A0A3B6SC09 Heat shock factor binding protein, Triticum aestivum

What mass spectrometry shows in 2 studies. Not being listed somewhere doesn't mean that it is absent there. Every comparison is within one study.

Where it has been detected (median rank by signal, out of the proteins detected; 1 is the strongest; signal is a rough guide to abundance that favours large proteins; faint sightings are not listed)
leaf: rank 1400 of 4100 (1 study)
root: rank 4100 of 6100 (1 study)

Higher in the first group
leaves of hydroponically grown wheat seedlings (cultivar Leningradskaya 6); drought (20% PEG-6000, 8 days) vs control: 1.3-fold (n=3)